**PP_4834 – SPFH domain/Band 7 family protein in Pseudomonas putida**

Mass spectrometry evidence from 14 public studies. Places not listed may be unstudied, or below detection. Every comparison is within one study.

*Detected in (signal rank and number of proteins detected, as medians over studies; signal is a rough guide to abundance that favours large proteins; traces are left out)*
cultured cells: no. 830 of 2000 (14 studies, middle half 580 to 1100)

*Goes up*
Pseudomonas putida KT2440 isoprenol-producing CRISPRi strains; CRISPRi of PP_0812, PP_0815 vs control strain: 3.9x (n=3)
Pseudomonas putida KT2440 isoprenol-producing CRISPRi strains; CRISPRi of PP_0813, PP_0814 vs control strain: 5.3x (n=3)

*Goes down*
engineered Pseudomonas putida KT2440 strain 2162 cells; gacA deletion vs parent strain: quantified only in parent 2162 (n=4)
Pseudomonas putida KT2440 wild-type strain cultures; acetate vs glucose as carbon source: 1.6x (n=3)
cells of engineered Pseudomonas putida KT2440 strains; evolved strain LSM1 vs parental strain JE3692, both in glucose minimal medium: 2.1x (n=4)
cells of engineered Pseudomonas putida KT2440 strains; evolved strain LSM1 vs parental strain JE3692, both in high sugar mixture medium: 3.1x (n=4)
Pseudomonas putida KT2440 engineered strain 2595; 24 h vs 8 h in tubes: 1.6x (n=3)
Pseudomonas putida KT2440 engineered strain 2595; 48 h vs 8 h in tubes: 1.6x (n=3)
genome-reduced Pseudomonas putida KT2440 SEM1.4 cells grown on acetate minimal medium; acetate-evolved clone vs parental strain, both grown in 100 mM acetate: quantified only in Parental (n=4)
genome-reduced Pseudomonas putida KT2440 SEM1.4 cells grown on acetate minimal medium; gacA E197K and fabB L77P double mutant vs parental strain, both grown in 100 mM acetate: quantified only in Parental (n=4)